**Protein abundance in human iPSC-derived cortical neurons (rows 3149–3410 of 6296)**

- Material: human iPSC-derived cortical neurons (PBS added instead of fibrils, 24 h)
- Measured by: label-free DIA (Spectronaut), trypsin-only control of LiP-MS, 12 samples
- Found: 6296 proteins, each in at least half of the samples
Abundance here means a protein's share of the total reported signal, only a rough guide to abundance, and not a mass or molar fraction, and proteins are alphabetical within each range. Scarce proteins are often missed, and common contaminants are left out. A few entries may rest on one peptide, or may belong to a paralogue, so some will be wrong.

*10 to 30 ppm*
- AAMP (Angio-associated migratory cell protein) [Q13685]
- ACADSB (Short/branched chain specific acyl-CoA dehydrogenase, mitochondrial) [P45954]
- ADAM17 (Disintegrin and metalloproteinase domain-containing protein 17) [P78536]
- ADGRL2 (Adhesion G protein-coupled receptor L2) [O95490]
- AHCTF1 (Protein ELYS) [Q8WYP5]
- AKT1 (RAC-alpha serine/threonine-protein kinase) [P31749]
- ALG2 (Alpha-1,3/1,6-mannosyltransferase ALG2) [Q9H553]
- ANKMY2 (Ankyrin repeat and MYND domain-containing protein 2) [Q8IV38]
- AP3B2 (AP-3 complex subunit beta-2) [Q13367]
- APPL1 (DCC-interacting protein 13-alpha) [Q9UKG1]
- ARHGAP35 (Rho GTPase-activating protein 35) [Q9NRY4]
- ARHGEF40 (Rho guanine nucleotide exchange factor 40) [Q8TER5]
- ARL6IP4 (ADP-ribosylation factor-like protein 6-interacting protein 4) [Q66PJ3]
- ARMC1 (Armadillo repeat-containing protein 1) [Q9NVT9]
- ASTN1 (Astrotactin-1) [O14525]
- ATP13A2 (Polyamine-transporting ATPase 13A2) [Q9NQ11]
- ATRX (Transcriptional regulator ATRX) [P46100]
- B4GALNT2 (Beta-1,4 N-acetylgalactosaminyltransferase 2) [Q8NHY0]
- BABAM1 (BRISC and BRCA1-A complex member 1) [Q9NWV8]
- BABAM2 (BRISC and BRCA1-A complex member 2) [Q9NXR7]
- BAG5 (BAG family molecular chaperone regulator 5) [Q9UL15]
- BBS2 (BBSome complex member BBS2) [Q9BXC9]
- BCAM (Basal cell adhesion molecule) [P50895]
- BPGM (Bisphosphoglycerate mutase) [P07738]
- BTBD17 (BTB/POZ domain-containing protein 17) [A6NE02]
- C19orf53 (Leydig cell tumor 10 kDa protein homolog) [Q9UNZ5]
- CALB2 (Calretinin) [P22676]
- CAMK2G (Calcium/calmodulin-dependent protein kinase type II subunit gamma) [Q13555]
- CCNK (Cyclin-K) [O75909]
- CDC27 (Cell division cycle protein 27 homolog) [P30260]
- CDKAL1 (Threonylcarbamoyladenosine tRNA methylthiotransferase) [Q5VV42]
- CEBPZ (CCAAT/enhancer-binding protein zeta) [Q03701]
- CHCHD6 (MICOS complex subunit MIC25) [Q9BRQ6]
- CHMP7 (Charged multivesicular body protein 7) [Q8WUX9]
- CLCC1 (Chloride channel CLIC-like protein 1) [Q96S66]
- CLINT1 (Clathrin interactor 1) [Q14677]
- COA6 (Cytochrome c oxidase assembly factor 6 homolog) [Q5JTJ3]
- COG7 (Conserved oligomeric Golgi complex subunit 7) [P83436]
- COPS7A (COP9 signalosome complex subunit 7a) [Q9UBW8]
- CORO2B (Coronin-2B) [Q9UQ03]
- CRACD (Capping protein-inhibiting regulator of actin dynamics) [Q6ZU35]
- CRBN (Protein cereblon) [Q96SW2]
- CRNKL1 (Crooked neck-like protein 1) [Q9BZJ0]
- CRYL1 (Lambda-crystallin homolog) [Q9Y2S2]
- CRYZL1 (Quinone oxidoreductase-like protein 1) [O95825]
- CTR9 (RNA polymerase-associated protein CTR9 homolog) [Q6PD62]
- CUL2 (Cullin-2) [Q13617]
- CUTA (Protein CutA) [O60888]
- CYB5R1 (NADH-cytochrome b5 reductase 1) [Q9UHQ9]
- CYTH2 (Cytohesin-2) [Q99418]
- DCTD (Deoxycytidylate deaminase) [P32321]
- DERA (Deoxyribose-phosphate aldolase) [Q9Y315]
- DGUOK (Deoxyguanosine kinase, mitochondrial) [Q16854]
- DHX57 (Putative ATP-dependent RNA helicase DHX57) [Q6P158]
- DNAJC3 (DnaJ homolog subfamily C member 3) [Q13217]
- DTNB/DTNA (Dystrobrevin beta) [O60941]
- DYRK1A (Dual specificity tyrosine-phosphorylation-regulated kinase 1A) [Q13627]
- EGLN1 (Egl nine homolog 1) [Q9GZT9]
- ELAC2 (Zinc phosphodiesterase ELAC protein 2) [Q9BQ52]
- ELOVL5 (Very long chain fatty acid elongase 5) [Q9NYP7]
- EXOC6B (Exocyst complex component 6B) [Q9Y2D4]
- FAM169A (Soluble lamin-associated protein of 75 kDa) [Q9Y6X4]
- FAM3C (Protein FAM3C) [Q92520]
- FKBP5 (Peptidyl-prolyl cis-trans isomerase FKBP5) [Q13451]
- FMNL2 (Formin-like protein 2) [Q96PY5]
- FN3KRP (Ketosamine-3-kinase) [Q9HA64]
- FTSJ3 (pre-rRNA 2'-O-ribose RNA methyltransferase FTSJ3) [Q8IY81]
- FXYD6 (FXYD domain-containing ion transport regulator 6) [Q9H0Q3]
- GADD45GIP1 (Large ribosomal subunit protein mL64) [Q8TAE8]
- GBA1 (Lysosomal acid glucosylceramidase) [P04062]
- GBE1 (1,4-alpha-glucan-branching enzyme) [Q04446]
- GBF1 (Golgi-specific brefeldin A-resistance guanine nucleotide exchange factor 1) [Q92538]
- GEMIN4 (Gem-associated protein 4) [P57678]
- GLTP (Glycolipid transfer protein) [Q9NZD2]
- GNE (Bifunctional UDP-N-acetylglucosamine 2-epimerase/N-acetylmannosamine kinase) [Q9Y223]
- GOLGA3 (Golgin subfamily A member 3) [Q08378]
- GPD2 (Glycerol-3-phosphate dehydrogenase, mitochondrial) [P43304]
- GPN1 (GPN-loop GTPase 1) [Q9HCN4]
- GRK2 (Beta-adrenergic receptor kinase 1) [P25098]
- GTF3C5 (General transcription factor 3C polypeptide 5) [Q9Y5Q8]
- HAUS4 (HAUS augmin-like complex subunit 4) [Q9H6D7]
- HBS1L (HBS1-like protein) [Q9Y450]
- HMG20A (High mobility group protein 20A) [Q9NP66]
- HSD17B7 (3-keto-steroid reductase/17-beta-hydroxysteroid dehydrogenase 7) [P56937]
- HSPG2 (Basement membrane-specific heparan sulfate proteoglycan core protein) [P98160]
- HYPK (Huntingtin-interacting protein K) [Q9NX55]
- IRF2BP1 (Interferon regulatory factor 2-binding protein 1) [Q8IU81]
- ISOC2 (Isochorismatase domain-containing protein 2) [Q96AB3]
- ISY1 (Pre-mRNA-splicing factor ISY1 homolog) [Q9ULR0]
- JAM2 (Junctional adhesion molecule B) [P57087]
- KBTBD11 (Kelch repeat and BTB domain-containing protein 11) [O94819]
- KHDC4 (KH homology domain-containing protein 4) [Q7Z7F0]
- KIDINS220 (Kinase D-interacting substrate of 220 kDa) [Q9ULH0]
- LDLR (Low-density lipoprotein receptor) [P01130]
- LIPG (Endothelial lipase) [Q9Y5X9]
- MACROD2 (ADP-ribose glycohydrolase MACROD2) [A1Z1Q3]
- MAGED4 (Melanoma-associated antigen D4) [Q96JG8]
- MAN1A2 (Mannosyl-oligosaccharide 1,2-alpha-mannosidase IB) [O60476]
- MAN2C1 (Alpha-mannosidase 2C1) [Q9NTJ4]
- MAP2K4 (Dual specificity mitogen-activated protein kinase kinase 4) [P45985]
- MKI67 (Proliferation marker protein Ki-67) [P46013]
- MPZL1 (Myelin protein zero-like protein 1) [O95297]
- MRPL11 (Large ribosomal subunit protein uL11m) [Q9Y3B7]
- MRPL23 (Large ribosomal subunit protein uL23m) [Q16540]
- MRPL49 (Large ribosomal subunit protein mL49) [Q13405]
- MRPL9 (Large ribosomal subunit protein bL9m) [Q9BYD2]
- MRPS11 (Small ribosomal subunit protein uS11m) [P82912]
- MRPS23 (Small ribosomal subunit protein mS23) [Q9Y3D9]
- MRPS34 (Small ribosomal subunit protein mS34) [P82930]
- MRPS9 (Small ribosomal subunit protein uS9m) [P82933]
- MRRF (Ribosome-recycling factor, mitochondrial) [Q96E11]
- MSTO1 (Protein misato homolog 1) [Q9BUK6]
- MTCH1 (Mitochondrial carrier homolog 1) [Q9NZJ7]
- MVB12B (Multivesicular body subunit 12B) [Q9H7P6]
- NAA10 (N-alpha-acetyltransferase 10) [P41227]
- NAA25 (N-alpha-acetyltransferase 25, NatB auxiliary subunit) [Q14CX7]
- NACAD (NAC-alpha domain-containing protein 1) [O15069]
- NAGLU (Alpha-N-acetylglucosaminidase) [P54802]
- NCAPD2 (Condensin complex subunit 1) [Q15021]
- NCBP3 (Nuclear cap-binding protein subunit 3) [Q53F19]
- NCK1 (SH2/SH3 adapter protein NCK1) [P16333]
- NDUFB2 (NADH dehydrogenase [ubiquinone] 1 beta subcomplex subunit 2, mitochondrial) [O95178]
- NDUFB5 (NADH dehydrogenase [ubiquinone] 1 beta subcomplex subunit 5, mitochondrial) [O43674]
- NDUFS5 (NADH dehydrogenase [ubiquinone] iron-sulfur protein 5) [O43920]
- NECAP1 (Adaptin ear-binding coat-associated protein 1) [Q8NC96]
- NELL2 (Protein kinase C-binding protein NELL2) [Q99435]
- NFYB (Nuclear transcription factor Y subunit beta) [P25208]
- NIBAN2 (Protein Niban 2) [Q96TA1]
- NIFK (MKI67 FHA domain-interacting nucleolar phosphoprotein) [Q9BYG3]
- NIPSNAP3A (Protein NipSnap homolog 3A) [Q9UFN0]
- NLGN3 (Neuroligin-3) [Q9NZ94]
- NOC2L (Nucleolar complex protein 2 homolog) [Q9Y3T9]
- NOP10 (H/ACA ribonucleoprotein complex subunit 3) [Q9NPE3]
- NT5DC1 (5'-nucleotidase domain-containing protein 1) [Q5TFE4]
- NUDT12 (NAD-capped RNA hydrolase NUDT12) [Q9BQG2]
- NUMBL (Numb-like protein) [Q9Y6R0]
- OSBPL11 (Oxysterol-binding protein-related protein 11) [Q9BXB4]
- OXNAD1 (Oxidoreductase NAD-binding domain-containing protein 1) [Q96HP4]
- PAK4 (Serine/threonine-protein kinase PAK 4) [O96013]
- PAM16 (Mitochondrial import inner membrane translocase subunit TIM16) [Q9Y3D7]
- PARVA (Alpha-parvin) [Q9NVD7]
- PBX3 (Pre-B-cell leukemia transcription factor 3) [P40426]
- PCYOX1L (Prenylcysteine oxidase 1-like) [Q8NBM8]
- PDXDC1 (Pyridoxal-dependent decarboxylase domain-containing protein 1) [Q6P996]
- PGAP1 (GPI inositol-deacylase) [Q75T13]
- PHF10 (PHD finger protein 10) [Q8WUB8]
- PHIP (PH-interacting protein) [Q8WWQ0]
- PHKB (Phosphorylase b kinase regulatory subunit beta) [Q93100]
- PIAS4 (E3 SUMO-protein ligase PIAS4) [Q8N2W9]
- PIGT (GPI-anchor transamidase component PIGT) [Q969N2]
- PIR (Pirin) [O00625]
- PMF1 (Polyamine-modulated factor 1) [Q6P1K2]
- PNO1 (RNA-binding protein PNO1) [Q9NRX1]
- POFUT2 (GDP-fucose protein O-fucosyltransferase 2) [Q9Y2G5]
- POGLUT2 (Protein O-glucosyltransferase 2) [Q6UW63]
- POLD3 (DNA polymerase delta subunit 3) [Q15054]
- POLE3 (DNA polymerase epsilon subunit 3) [Q9NRF9]
- POLR2D (DNA-directed RNA polymerase II subunit RPB4) [O15514]
- POLR3C (DNA-directed RNA polymerase III subunit RPC3) [Q9BUI4]
- PPIF (Peptidyl-prolyl cis-trans isomerase F, mitochondrial) [P30405]
- PPP1R8 (Nuclear inhibitor of protein phosphatase 1) [Q12972]
- PPP3R1 (Calcineurin subunit B type 1) [P63098]
- PRKCG (Protein kinase C gamma type) [P05129]
- PRKCI (Protein kinase C iota type) [P41743]
- PRRC1 (Protein PRRC1) [Q96M27]
- PSMG3 (Proteasome assembly chaperone 3) [Q9BT73]
- PTGR2 (Prostaglandin reductase 2) [Q8N8N7]
- PTPN12 (Tyrosine-protein phosphatase non-receptor type 12) [Q05209]
- PTTG1IP (Pituitary tumor-transforming gene 1 protein-interacting protein) [P53801]
- PUM3 (Pumilio homolog 3) [Q15397]
- RAB23 (Ras-related protein Rab-23) [Q9ULC3]
- RAB3A (Ras-related protein Rab-3A) [P20336]
- RAB3B (Ras-related protein Rab-3B) [P20337]
- RABIF (Guanine nucleotide exchange factor MSS4) [P47224]
- RABL2B (Rab-like protein 2B) [Q9UNT1]
- RAP2C (Ras-related protein Rap-2c) [Q9Y3L5]
- RB1 (Retinoblastoma-associated protein) [P06400]
- RBM15 (RNA-binding protein 15) [Q96T37]
- RBM28 (RNA-binding protein 28) [Q9NW13]
- RFC1 (Replication factor C subunit 1) [P35251]
- RFT1 (Man(5)GlcNAc(2)-PP-dolichol translocation protein RFT1) [Q96AA3]
- RFX5 (DNA-binding protein RFX5) [P48382]
- RHBDD2 (Rhomboid domain-containing protein 2) [Q6NTF9]
- RNF214 (RING finger protein 214) [Q8ND24]
- RNF7 (RING-box protein 2) [Q9UBF6]
- RPRD2 (Regulation of nuclear pre-mRNA domain-containing protein 2) [Q5VT52]
- RPTOR (Regulatory-associated protein of mTOR) [Q8N122]
- RRP8 (Ribosomal RNA-processing protein 8) [O43159]
- RSRC2 (Arginine/serine-rich coiled-coil protein 2) [Q7L4I2]
- SALL2 (Sal-like protein 2) [Q9Y467]
- SCYL2 (SCY1-like protein 2) [Q6P3W7]
- SDF4 (45 kDa calcium-binding protein) [Q9BRK5]
- SELENON (Selenoprotein N) [Q9NZV5]
- SEPTIN4 (Septin-4) [O43236]
- SEZ6L2 (Seizure 6-like protein 2) [Q6UXD5]
- SGF29 (SAGA-associated factor 29) [Q96ES7]
- SGTB (Small glutamine-rich tetratricopeptide repeat-containing protein beta) [Q96EQ0]
- SIGMAR1 (Sigma non-opioid intracellular receptor 1) [Q99720]
- SLC16A3 (Monocarboxylate transporter 4) [O15427]
- SLC27A3 (Long-chain fatty acid transport protein 3) [Q5K4L6]
- SLC38A10 (Solute carrier family 38 member 10) [Q9HBR0]
- SLC39A7 (Zinc transporter SLC39A7) [Q92504]
- SLC44A1 (Choline transporter-like protein 1) [Q8WWI5]
- SLC4A1AP (Kanadaptin) [Q9BWU0]
- SMN1 (Survival motor neuron protein) [Q16637]
- SNAP29 (Synaptosomal-associated protein 29) [O95721]
- SNF8 (Vacuolar-sorting protein SNF8) [Q96H20]
- SNX13 (Sorting nexin-13) [Q9Y5W8]
- SPATA33 (Spermatogenesis-associated protein 33) [Q96N06]
- SPNS1 (Protein spinster homolog 1) [Q9H2V7]
- STAT2 (Signal transducer and activator of transcription 2) [P52630]
- STRN3 (Striatin-3) [Q13033]
- STX1B (Syntaxin-1B) [P61266]
- STXBP3 (Syntaxin-binding protein 3) [O00186]
- SUMO3 (Small ubiquitin-related modifier 3) [P55854]
- SUOX (Sulfite oxidase, mitochondrial) [P51687]
- SYNGR1 (Synaptogyrin-1) [O43759]
- TAF10 (Transcription initiation factor TFIID subunit 10) [Q12962]
- TASOR (Protein TASOR) [Q9UK61]
- TBPL1 (TATA box-binding protein-like 1) [P62380]
- TBRG4 (FAST kinase domain-containing protein 4) [Q969Z0]
- TDP1 (Tyrosyl-DNA phosphodiesterase 1) [Q9NUW8]
- TERF2 (Telomeric repeat-binding factor 2) [Q15554]
- THOP1 (Thimet oligopeptidase) [P52888]
- THUMPD3 (tRNA (guanine(6)-N(2))-methyltransferase THUMP3) [Q9BV44]
- TJP1 (Tight junction protein 1) [Q07157]
- TMA16 (Translation machinery-associated protein 16) [Q96EY4]
- TMEM14C (Transmembrane protein 14C) [Q9P0S9]
- TMEM245 (Transmembrane protein 245) [Q9H330]
- TMEM68 (DGAT1/2-independent enzyme synthesizing storage lipids) [Q96MH6]
- TMEM9 (Proton-transporting V-type ATPase complex assembly regulator TMEM9) [Q9P0T7]
- TPPP (Tubulin polymerization-promoting protein) [O94811]
- TRIM24 (Transcription intermediary factor 1-alpha) [O15164]
- TRIM36 (E3 ubiquitin-protein ligase TRIM36) [Q9NQ86]
- TRNT1 (CCA tRNA nucleotidyltransferase 1, mitochondrial) [Q96Q11]
- TRRAP (Transformation/transcription domain-associated protein) [Q9Y4A5]
- TSC1 (Hamartin) [Q92574]
- TSPO (Translocator protein) [P30536]
- TTC38 (Tetratricopeptide repeat protein 38) [Q5R3I4]
- TTC9C (Tetratricopeptide repeat protein 9C) [Q8N5M4]
- TXLNA (Alpha-taxilin) [P40222]
- TXNL4B (Thioredoxin-like protein 4B) [Q9NX01]
- UBA5 (Ubiquitin-like modifier-activating enzyme 5) [Q9GZZ9]
- UBR5 (E3 ubiquitin-protein ligase UBR5) [O95071]
- UNC119 (Protein unc-119 homolog A) [Q13432]
- UNC13B (Protein unc-13 homolog B) [O14795]
- USE1 (Vesicle transport protein USE1) [Q9NZ43]
- USP24 (Ubiquitin carboxyl-terminal hydrolase 24) [Q9UPU5]
- VAV2 (Guanine nucleotide exchange factor VAV2) [P52735]
- VIRMA (Protein virilizer homolog) [Q69YN4]
- VPS33A (Vacuolar protein sorting-associated protein 33A) [Q96AX1]
- WASL (Actin nucleation-promoting factor WASL) [O00401]
- WDR26 (WD repeat-containing protein 26) [Q9H7D7]
- WDR70 (WD repeat-containing protein 70) [Q9NW82]
- XPR1 (Solute carrier family 53 member 1) [Q9UBH6]
- ZC3H15 (Zinc finger CCCH domain-containing protein 15) [Q8WU90]
- ZC3H4 (Zinc finger CCCH domain-containing protein 4) [Q9UPT8]
- ZC3HC1 (Zinc finger C3HC-type protein 1) [Q86WB0]
- ZDHHC17 (Palmitoyltransferase ZDHHC17) [Q8IUH5]
- ZFP36L1 (mRNA decay activator protein ZFP36L1) [Q07352]
- ZNF24 (Zinc finger protein 24) [P17028]
- ZNF532 (Zinc finger protein 532) [Q9HCE3]